== Oleanolic acid ==

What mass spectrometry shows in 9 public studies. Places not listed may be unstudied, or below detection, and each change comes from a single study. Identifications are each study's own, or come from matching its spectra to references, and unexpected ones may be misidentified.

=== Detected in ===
  feces (Homo sapiens)	5 studies
  feces (microbial community with Homo sapiens)	2 studies
  edible part (Malus domestica)	1 study
  feces (Mus musculus)	1 study
  cecum (Mus musculus)	1 study
  edible part (Ocimum basilicum)	1 study
  edible part (Olea europaea)	1 study
  edible part (Prunus persica)	1 study
  edible part (Pyrus communis)	1 study

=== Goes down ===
  exclusive enteral nutrition diet vs omnivore diet, in stool of healthy adult volunteers: 180× (n=10)
  moderate/severe vs mild disease activity at week 0, before treatment, in stool of children with ulcerative colitis: 58× (n=12)